**Zinc finger FYVE domain-containing protein 26 (Zfyve26), Rattus norvegicus [D4A8G9]**

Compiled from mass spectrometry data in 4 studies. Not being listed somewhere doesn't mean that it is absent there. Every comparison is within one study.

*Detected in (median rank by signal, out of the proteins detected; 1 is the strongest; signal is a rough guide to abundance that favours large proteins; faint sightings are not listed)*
kidney  rank 3000 of 7600 (2 studies, 2400 to 3600)
NR8383 cells  rank 3400 of 6000 (1 study)

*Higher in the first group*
ATG5 knockout vs wild type, in rat PC12 cells (total cell lysate): quantified only in ATG5 KO (n=3)